# PBDC1 (Polysaccharide biosynthesis domain containing 1) in Chlorocebus sabaeus

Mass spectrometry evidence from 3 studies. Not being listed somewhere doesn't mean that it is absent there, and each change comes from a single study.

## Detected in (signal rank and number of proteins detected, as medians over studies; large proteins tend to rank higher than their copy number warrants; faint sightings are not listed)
COS-7 cells: no. 1500 of 7900 (1 study)
Vero E6 cells: no. 2500 of 5100 (2 studies, 1400 to 3700)
Vero E6 cells (Chlorocebus sabaeus with Severe acute respiratory syndrome coronavirus 2): no. 2800 of 5200 (2 studies, 2200 to 3300)